Homo sapiens Epididymis secretory sperm binding protein Li 66p (HEL-S-66p)

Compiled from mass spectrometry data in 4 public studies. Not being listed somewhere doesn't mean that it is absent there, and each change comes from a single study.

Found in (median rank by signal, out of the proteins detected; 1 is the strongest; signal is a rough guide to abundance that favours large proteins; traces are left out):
  coronary artery smooth muscle cells; #370 of 3600 (2 studies, 310 to 420)
  hTERT-BJ-5ta fibroblasts; #610 of 2300 (1 study)
  liver microtissues; #690 of 1300 (1 study)